Title: NFKBIB – NF-kappa-B inhibitor beta in Homo sapiens

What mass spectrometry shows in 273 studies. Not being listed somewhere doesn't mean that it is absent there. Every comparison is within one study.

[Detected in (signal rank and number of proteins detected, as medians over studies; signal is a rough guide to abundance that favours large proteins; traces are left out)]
- soleus muscle — #1300 of 5800 (1 study)
- OPM-2 cells — #1900 of 8100 (1 study)
- EGI-1 cells — #1900 of 5800 (1 study)
- LP-1 cells — #2300 of 8100 (1 study)
- SQ20B cells — #1600 of 3200 (1 study)
- MDA-MB-468 cells — #3100 of 11000 (1 study)
- prostate cancer cells — #3200 of 9600 (1 study)
- dermal fibroblasts — #2800 of 7100 (2 studies, 2100 to 3500)
- lung endothelial cells — #3100 of 8500 (1 study)
- HL-60 cells — #2500 of 5400 (3 studies, 1700 to 3600)
- aortic endothelial cells — #3100 of 8600 (1 study)
- cardiac endothelial cells — #3100 of 8400 (1 study)
- SCC61 cells — #1900 of 3300 (1 study)
- MFM223 and MDA-MB-231 cells — #2800 of 6900 (1 study)
- primary hepatocytes — #2500 of 5400 (2 studies)
- liver endothelial cells — #3200 of 8400 (1 study)
- kidney endothelial cells — #3200 of 8500 (1 study)
- neutrophils — #2500 of 5000 (1 study)
- KG-1a cells — #2700 of 6000 (1 study)
- GP2d cells — #2900 of 6700 (1 study)
- JSQ-3 cells — #2100 of 3300 (1 study)
- lymphoma cell lines — #3500 of 9100 (1 study)
- H1299 cells — #3200 of 7500 (2 studies, 3100 to 3200)
- endothelial colony forming cells — #3300 of 8300 (1 study)
- OE33 cells — #2700 of 5500 (1 study)
- monocyte-derived mature dendritic cells — #2300 of 3900 (1 study)
- brain endothelial cells — #3400 of 8500 (1 study)
- MEG-01 cells — #3200 of 7400 (1 study)
- UT-7 cells — #2900 of 5900 (1 study)
- HFFF-TERT fibroblasts (Homo sapiens with Human betaherpesvirus 5) — #3300 of 7800 (1 study)
- aortic smooth muscle cells — #2700 of 5300 (1 study)
- urothelial cells (Homo sapiens with BK polyomavirus) — #3300 of 7500 (1 study)
- 1321N1 cells — #3900 of 11000 (1 study)
- T cells — #2400 of 4200 (2 studies, 1800 to 3100)
- Ramos cells — #2800 of 5400 (4 studies, 850 to 4500)
- urothelial cells — #3300 of 7500 (1 study)
- blood outgrowth endothelial cells — #3500 of 8300 (1 study)
- SW480 cells — #3400 of 7900 (5 studies, 3100 to 4000)
- jejunal enteroids — #3200 of 6700 (1 study)
- leukemic stem/progenitor cells — #3500 of 7800 (1 study)
- A549-ACE2 cells (Homo sapiens with Severe acute respiratory syndrome coronavirus 2) — #3000 of 5700 (1 study)
- HMC3 cells — #3600 of 8200 (1 study)
- heart left ventricle — #3300 of 6800 (2 studies, 2000 to 4600)
- bronchial epithelial cells (Homo sapiens with Severe acute respiratory syndrome-related coronavirus) — #3000 of 5400 (1 study)
- bronchial epithelial cells — #3000 of 5500 (1 study)
- BLM cells — #3600 of 7700 (1 study)
- Flp-In T-REx 293 cells — #3700 of 8300 (1 study)
- KMS-34 cells — #2800 of 4700 (1 study)
- H441 cells — #3600 of 7700 (2 studies, 3200 to 4100)
- A549-ACE2 cells (Homo sapiens with Severe acute respiratory syndrome-related coronavirus) — #3100 of 5700 (1 study)
- KM12 cells — #3400 of 6700 (1 study)
- Panc-1 cells — #3400 of 6600 (5 studies, 1300 to 4000)
- LX-2 cells — #3600 of 7300 (2 studies, 3300 to 3900)
- 1BR3-hTERT cells — #3600 of 7400 (1 study)
- mature monocyte-derived dendritic cells — #2600 of 3800 (1 study)
- iPSC-derived macrophages — #4000 of 9100 (1 study)
- SKM-1 cells — #3300 of 6000 (1 study)
- SK-MEL-147 cells — #3800 of 8000 (1 study)
- bronchial epithelial cells (Homo sapiens with Severe acute respiratory syndrome coronavirus 2) — #3100 of 5400 (1 study)
- KBM-7 cells — #3700 of 7500 (1 study)
- monocyte-derived mature dendritic cells (Homo sapiens with Human alphaherpesvirus 1) — #2700 of 3900 (1 study)
- peripheral blood mononuclear cells — #3400 of 6300 (2 studies, 2800 to 4000)
- SET-2 cells — #3300 of 5900 (1 study)
- RCC4 cells — #3400 of 6300 (1 study)
- BT-474 cells — #3400 of 6100 (3 studies, 3300 to 4800)
- SUM159PT cells — #3600 of 6800 (2 studies, 2200 to 4900)
- T-REx-293 cells — #3100 of 5200 (1 study)
- melanoma cells — #3700 of 7400 (1 study)
- PL-21 cells — #3300 of 5700 (1 study)
- RC-K8 cells — #3900 of 7800 (1 study)
- liver sinusoidal endothelial cells — #3600 of 6800 (1 study)
- fibroblasts (Homo sapiens with human cytomegalovirus) — #3500 of 6600 (1 study)
- Jurkat cells — #3700 of 7100 (8 studies, middle half 3600 to 4000)
- OCI-Ly1 cells — #3900 of 7900 (1 study)
- sperm — #3600 of 6800 (2 studies, 2800 to 4400)
- LPS141 cells — #3600 of 6600 (1 study)
- A549-ACE2 cells — #3300 of 5400 (2 studies, 3100 to 3500)
- choroid plexus organoids — #3500 of 6300 (1 study)
- LM2 cells — #3800 of 7400 (1 study)
- mesenchymal stem cells — #3900 of 7500 (1 study)
- RS4;11 cells — #3400 of 5800 (1 study)
- organotypic epidermis — #3700 of 6700 (1 study)
- MM.1S cells — #3400 of 5600 (8 studies, middle half 2400 to 3800)
- SW620 cells — #3800 of 7300 (2 studies, 3500 to 4100)
- liver spheroids — #3500 of 5900 (1 study)
- umbilical vein endothelial cells — #3400 of 5900 (3 studies, 900 to 3500)
- Hs 578T cells — #3300 of 5500 (1 study)
- GSC456 glioblastoma stem cells — #3800 of 7000 (1 study)
- KG-1 cells — #3500 of 6000 (1 study)
- JJN-3 cells — #4200 of 8400 (1 study)
- cancer cell lines — #3900 of 7300 (1 study)
- MM6 cells — #3500 of 5900 (1 study)
- HEL92.1.7 cells — #3500 of 5800 (1 study)
- A549 cells — #4000 of 7500 (14 studies, middle half 3500 to 4600)
- PLB-985 cells — #3500 of 5900 (1 study)
- mobilized peripheral blood CD34+ cells — #4200 of 8300 (1 study)
- naive T cells — #3400 of 5400 (1 study)
- T-ALL cells — #4000 of 7500 (1 study)
- A2780 cells — #4000 of 7600 (2 studies, 3500 to 4600)
- Caco-2 cells — #3300 of 5200 (1 study)
- KM12C cells — #3800 of 6800 (1 study)
- LS180 cells — #4900 of 11000 (1 study)
- OECM-1 cells — #3800 of 6700 (1 study)
- U937 cells — #3600 of 5800 (3 studies, 2800 to 4800)
- memory T cells — #3500 of 5500 (1 study)
- RKO cells — #4000 of 7300 (3 studies, 3200 to 4200)
- glioma stem cells — #4300 of 8500 (2 studies, 4000 to 4700)
- OCI-AML5 cells — #3600 of 5900 (1 study)
- MCF7 cells — #4200 of 7800 (9 studies, middle half 3900 to 5000)
- WM239A cells — #4000 of 7200 (1 study)
- HaCaT cells — #4300 of 8400 (3 studies, 4200 to 5300)
- HEK293T cells — #4200 of 7600 (12 studies, middle half 3600 to 4400)
- K029A cells — #3900 of 6600 (1 study)
- HUVEC — #4500 of 8900 (2 studies, 3400 to 5600)
- OCI-AML2 cells — #3700 of 6100 (1 study)
- EOL-1 cells — #3700 of 5900 (1 study)
- A549 cells (Homo sapiens with Simian adenovirus Y25 with Severe acute respiratory syndrome coronavirus 2) — #3800 of 6400 (1 study)
- HEK293 cells — #4100 of 7200 (18 studies, middle half 3500 to 4400)
- Calu-3 cells (Homo sapiens with Severe acute respiratory syndrome coronavirus 2) — #4200 of 7500 (2 studies, 3600 to 4800)
- ME-1 cells — #3700 of 5800 (1 study)
- cultured cancer cells — #4400 of 8300 (1 study)
- Mono-Mac-6 cells — #3700 of 6000 (1 study)
- Kasumi-1 cells — #3700 of 5900 (1 study)
- gingival fibroblasts (Homo sapiens with Human alphaherpesvirus 1) — #3500 of 5200 (1 study)
- SEM cells — #4400 of 8100 (1 study)
- T47D cells — #3800 of 5900 (1 study)
- skin organoid epidermis — #4100 of 7100 (1 study)
- H460 cells — #4000 of 6500 (1 study)
- U2OS cells — #4100 of 7000 (8 studies, middle half 3500 to 4400)
- renal proximal tubular epithelial cells — #4300 of 7500 (1 study)
- NCI-H292 cells — #3800 of 6000 (1 study)
- renal proximal tubular epithelial cells (Homo sapiens with BK polyomavirus) — #4300 of 7500 (1 study)
- MOLM-13 cells — #3800 of 5800 (3 studies, 2700 to 4400)
- HPAC cells — #3900 of 6100 (1 study)
- AML cells — #4000 of 6600 (1 study)
- NCI-H2030 cells — #3700 of 5600 (2 studies, 3400 to 4000)
- SW1990 cells — #4200 of 7000 (1 study)
- NALM-6 cells — #4500 of 8100 (1 study)
- HFFF-TERT fibroblasts (Homo sapiens with human cytomegalovirus) — #4200 of 7300 (1 study)
- lung — #4900 of 9800 (2 studies, 3800 to 6100)
- K562 cells — #4100 of 6900 (14 studies, middle half 3500 to 4500)
- HCT116 cells — #4600 of 8300 (7 studies, 730 to 6100)
- SK-MEL-2 cells — #4100 of 6600 (1 study)
- SIG-M5 cells — #3900 of 5800 (1 study)
- bone marrow plasma cells — #3900 of 5900 (1 study)
- HT-29 cells — #4600 of 8300 (4 studies, 4000 to 5000)
- BT-549 cells — #4400 of 7500 (1 study)
- VL-17A cells — #4000 of 6100 (1 study)
- Ewing sarcoma cells — #4400 of 7300 (1 study)
- SH-SY5Y cells — #4900 of 9000 (6 studies, 3900 to 6100)
- metastatic pancreatic ductal adenocarcinoma tumor — #4300 of 7000 (1 study)
- A431 cells — #4600 of 8000 (2 studies, 3700 to 5500)
- U-87 MG cells — #4400 of 7400 (1 study)
- NCI-H1975 cells — #4600 of 7900 (1 study)
- MV4-11 cells — #4400 of 7000 (4 studies, 3400 to 5000)
- hepatic stellate cells — #4200 of 6400 (1 study)
- kidney tubular epithelial cells — #5000 of 9200 (1 study)
- fibroblasts — #4400 of 7300 (1 study)
- colon cancer cells — #4100 of 6100 (1 study)
- A375 cells — #4700 of 8000 (4 studies, 2500 to 5700)
- BJ-5ta cells — #4200 of 6400 (1 study)
- PC-3 cells — #4400 of 7200 (2 studies, 4400 to 4500)
- kidney — #4200 of 6400 (1 study)
- thoracic aorta — #4300 of 6800 (1 study)
- telencephalic organoids — #4000 of 5900 (1 study)
- MOLT-4 cells — #4100 of 6100 (1 study)
- GAMG cells — #4600 of 7400 (1 study)
- LS1034 cells — #4700 of 7900 (1 study)
- colorectal tumor — #5300 of 10000 (1 study)
- HFFF-TERT fibroblasts — #4500 of 7000 (1 study)
- MDA-MB-231 cells — #5200 of 9300 (4 studies, 4100 to 5500)
- fibroblasts (Homo sapiens with Murine respirovirus) — #4600 of 7300 (1 study)
- colon organoids — #4700 of 7500 (1 study)
- SK-MEL-28 cells — #5600 of 11000 (1 study)
- KCNR cells — #5100 of 8700 (1 study)
- transplanted colon organoids — #4500 of 6700 (1 study)
- iPSC-derived microglia — #4400 of 6500 (1 study)
- HepG2 cells — #5000 of 8200 (3 studies, 4900 to 6400)
- HMy2.C1R cells — #4900 of 7700 (1 study)
- MAST109 cells — #5200 of 8700 (1 study)
- MEL202 R625G-DEG cells — #5000 of 7900 (1 study)
- EBC-1 cells — #4700 of 7100 (1 study)
- AsPC-1 cells — #4700 of 6700 (1 study)
- A549 cells (Homo sapiens with Influenza A virus) — #5400 of 8800 (2 studies, 5300 to 5400)
- NCI-H929 cells — #5300 of 8500 (1 study)
- HAP1 cells — #5500 of 9000 (2 studies, 5200 to 5800)
- foreskin fibroblasts — #4900 of 7200 (1 study)
- medulloblastoma — #5300 of 8200 (1 study)
- medulloblastoma tumor — #5300 of 8300 (1 study)
- cholangiocytes — #5100 of 7500 (1 study)
- Huh7 cells — #5600 of 9000 (4 studies, 4000 to 6200)
- Mast97 cells — #5500 of 8700 (1 study)
- A-498 cells — #5100 of 7400 (1 study)
- DLD-1 cells — #5700 of 9300 (2 studies, 5200 to 6200)
- ovarian tumor — #5600 of 8900 (1 study)
- HT-1080 cells — #5500 of 8500 (2 studies, 5500 to 5600)
- MCF10A cells — #5500 of 8400 (2 studies, 4800 to 6200)
- IMR-90 cells — #5200 of 7500 (1 study)
- SU.86.86 cells — #5500 of 7900 (1 study)
- head and neck squamous cell carcinoma tumor — #5900 of 9200 (1 study)
- NB1 cells — #5700 of 8300 (2 studies, 4600 to 6800)

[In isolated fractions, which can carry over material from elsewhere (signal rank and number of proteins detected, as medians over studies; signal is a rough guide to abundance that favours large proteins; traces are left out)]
- fibroblasts, cytosol — #1700 of 6100 (1 study)

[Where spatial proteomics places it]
- cytosol — U2OS cells, NCI-H1568 cells, HEK293 cells, SGBS preadipocytes, A549 cells

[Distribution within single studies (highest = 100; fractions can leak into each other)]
- haematopoietic and lymphoid cancer cell lines 100, bone cancer cell lines 76, kidney cancer cell lines 74, breast cancer cell lines 70, down to autonomic ganglia cancer cell lines 36
- MDA-MB-468 cells 100, HCC1599 cells 89, HCC1937 cells 77, HCC2157 cells 57, down to MDA-MB-453 cells 42
- KG-1a cells 100, UT-7 cells 87, SKM-1 cells 70, SET-2 cells 65, down to NB4 cells 27
- HLE cells 100, HLF cells 71, PH5CH hepatocytes 56, SNU-387 cells 49, down to HuH-6 cells 10
- BLM cells 100, SK-MEL-147 cells 92, Jurkat cells 79, LPS141 cells 75, down to A431 cells 34
- HLE cells 100, HLF cells 71, PH5CH cells 56, SNU-387 cells 48, down to Huh-6 cells 10
- MOLM-16 cells 100, K562 cells 66, NOMO-1 cells 41

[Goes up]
- human A549 cells | NS1 G184R vs NS1 G184 virus (dsRNA-binding mutant, F103/M106 background) | 2.6× (n=6)
- primary B cells isolated from human peripheral blood and cultured | EBV infection (2 days) vs uninfected | 1.5× (n=3)
- human BT-549 breast cancer cells vs human MCF-10A breast epithelial cells | BT-549 triple-negative breast cancer cells vs non-tumorigenic MCF-10A cells | 1.8× (n=9)
- human Calu-3 cells | SARS-CoV-2 infection (24 h) vs mock | 1.4× (n=3)
- human gingival fibroblasts cultured in vitro | HSV-1 infection 36 h vs 0 h | 1.7× (n=3)
- human HCCLM3 hepatocellular carcinoma cells | TGFB1 (10 ng/mL, 48 h) vs untreated | 1.7× (n=3)
- human HCT116 colorectal cancer cells | BRG1 knockout after 8 months vs early time point | 1.4× (n=2)
- human HEK293 wild-type cells | hypoxia (1% O2, 1 week) vs normoxia (21% O2) | 1.5× (n=3)
- human HEK293T cells | MG132 vs DMSO in complete medium | 1.6× (n=4)
- human HEK293T cells | 0.2 mM CoCl2 (24 h) vs untreated | 2.1× (n=3)
- human imBMEP-A immortalized bone marrow erythroid progenitor cells | day 7 vs day 0 of differentiation | 2.3× (n=8)
- human induced pluripotent stem cells differentiated into keratinocytes in culture | passage 0 vs day 17 of differentiation | 2.8× (n=5)
- human MCF-7 breast cancer cells | FGF4 (24 h) vs control | quantified only in FGF4 24 h (n=3)
- primary human myotubes differentiated in culture from skeletal muscle myoblasts in serum-free medium | day 10 vs day 1 of differentiation, without IGF1 | 1.6× (n=4)
- human NCI-H1944 lung adenocarcinoma cells | IFN-γ (48 h) vs no IFN-γ, both with negative control siRNA | 1.3× (n=3)
- human U251 glioblastoma cells under continuous temozolomide treatment | temozolomide for 6 days vs untreated | 1.8× (n=5)

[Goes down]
- human 22Rv1 prostate cancer cells vs human RWPE-1 benign prostate epithelial cells | 22Rv1 prostate cancer cells vs benign RWPE-1 cells, both in MEM | 1.9× (n=3)
- human A549 lung adenocarcinoma cells pre-treated with interferon alpha | RTCB knockout vs non-targeting control, both pre-treated with interferon alpha | 1.5× (n=4)
- human A549 cells | influenza A virus infection (18 h) vs mock | 1.7× (n=3)
- primary B cells isolated from human peripheral blood and cultured | EBV infection (7 days) vs uninfected | 1.6× (n=3)
- primary B cells isolated from human peripheral blood and cultured | EBV infection (14 days) vs uninfected | 1.7× (n=3)
- primary B cells isolated from human peripheral blood and cultured | EBV infection (28 days) vs uninfected | 2.2× (n=3)
- normal human dermal fibroblasts cultured in vitro | conversion into adipocyte-like cells vs non-converted fibroblasts | 9× (n=6)
- adipocytes differentiated in culture from stromal vascular fraction cells of human subcutaneous adipose tissue | rosiglitazone vs solvent control | 1.6× (n=7)
- laser-microdissected epithelial cells from human fallopian tube lesions and high-grade serous carcinoma | STIL vs FOXJ1-negative epithelium | 1.5× (n=8)
- subcellular fractions of human fibroblast cells | Sendai virus infection vs uninfected | 3.1× (n=3)
- human fibroblast cells | Sendai virus (4 h) vs uninfected | 1.5× (n=2)
- human fibroblast cells | Sendai virus (6 h) vs uninfected | 2.3× (n=2)
- human fibroblast cells | Sendai virus (8 h) vs uninfected | 2.3× (n=2)
- human GSC456 glioblastoma stem cells | YRDC knockdown vs control knockdown, both in high threonine medium | 1.3× (n=4)
- human induced pluripotent stem cells 201B7 vs human dermal fibroblasts HDF1388 in culture | iPSC 201B7 vs parental dermal fibroblasts | 3.8× (n=3)
- human KOLF2.1J iPSCs differentiated into neurons in culture | day 7 of neuronal differentiation vs undifferentiated iPSCs | 2.8× (n=5)
- human KOLF2.1J iPSCs differentiated into neurons in culture | day 10 of neuronal differentiation vs undifferentiated iPSCs | 2.2× (n=5)
- human KOLF2.1J iPSCs differentiated into neurons in culture | day 14 of neuronal differentiation vs undifferentiated iPSCs | 2.2× (n=5)
- human KOLF2.1J iPSCs differentiated into neurons in culture | day 21 of neuronal differentiation vs undifferentiated iPSCs | 2.6× (n=5)
- human KOLF2.1J iPSCs differentiated into neurons in culture | day 28 of neuronal differentiation vs undifferentiated iPSCs | 3.3× (n=5)
- human Ff-I01 iPSCs differentiated into hepatocyte-like cells in 2D culture | day 7 of differentiation vs day 0 iPSCs | 1.9× (n=3)
- human Ff-I01 iPSCs differentiated into hepatocyte-like cells in 2D culture | day 9 of differentiation vs day 0 iPSCs | 1.5× (n=3)
- human Ff-I01 iPSCs differentiated into hepatocyte-like cells in 2D culture | day 11 of differentiation vs day 0 iPSCs | 1.8× (n=3)
- human Ff-I01 iPSCs differentiated into hepatocyte-like cells in 2D culture | day 13 of differentiation vs day 0 iPSCs | 1.6× (n=3)
- human Ff-I01 iPSCs differentiated into hepatocyte-like cells in 2D culture | day 17 of differentiation vs day 0 iPSCs | 2.7× (n=2)
- human LNCaP prostate cancer cells vs human RWPE-1 benign prostate epithelial cells | LNCaP prostate cancer cells vs benign RWPE-1 cells, both in MEM | 1.8× (n=3)
- human LUHMES cells differentiated towards neurons in culture | day 15 of differentiation vs day 0, wild type | 4.3× (n=3)
- human NB1 neuroblastoma cells | ALKAL2 with lorlatinib vs ALKAL2 alone, 24 h | 1.5× (n=2)
- human PaTu-8902 pancreatic cancer cells | 5 uM brequinar (24 h) vs DMSO | 1.4× (n=3)
- human PaTu-8902 pancreatic cancer cells | 500 nM brequinar (7 days) vs DMSO | 1.5× (n=3)
- human RWPE-1 benign prostate epithelial cells | KSFM vs MEM culture medium in RWPE-1 cells | 1.8× (n=3)
- in vitro differentiated human SGBS adipocytes | 10 µM TCBPS vs DMSO (8 days) | 1.5× (n=4)
- human U937 cells | TNF (3 h) vs untreated | 2.7× (n=4)

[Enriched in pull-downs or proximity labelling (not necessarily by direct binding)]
- anti-IGF2BP3 or control IgG immunoprecipitates from human HCT116 cells | anti-IGF2BP3 pull-down vs control IgG, DMSO vehicle | quantified only in IGF2BP3 DMSO (n=3)
- anti-IGF2BP3 or control IgG immunoprecipitates from human HCT116 cells | anti-IGF2BP3 pull-down vs control IgG, tunicamycin | quantified only in IGF2BP3 tunicamycin (n=3)
- anti-IGF2BP3 or control IgG immunoprecipitates from human HCT116 cells | anti-IGF2BP3 pull-down with RNase wash vs control IgG, DMSO vehicle | quantified only in IGF2BP3 DMSO RNase (n=3)
- anti-V5 pull-downs from native lysates of human HEK293 cells transfected with EGFP or FIH-V5 | FIH-V5 pull-down vs EGFP control, native lysis | quantified only in FIH-V5 bait (n=4)
- streptavidin pull-downs of APEX2-labelled proteins from human HEK293T cells expressing APEX2 fusion constructs | wild-type ZFP36L1-APEX2 pull-down vs GFP-APEX2 control | 2.4× (n=3)

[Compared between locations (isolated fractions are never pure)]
- Homo sapiens CD4+ T cells | nucleus vs cytosol, resting cells | 5.9× lower (n=3)
- Homo sapiens CD4+ T cells | membrane/organelle fraction vs cytosol, resting cells | 3.6× lower (n=3)
- Homo sapiens | HepG2 cells vs PH5CH hepatocytes | 2.4× lower (n=3)
- Homo sapiens | HLE cells vs PH5CH hepatocytes | 1.7× higher (n=3)
- Homo sapiens | liver sinusoidal endothelial cells vs hepatocytes | 4.5× higher (n=3)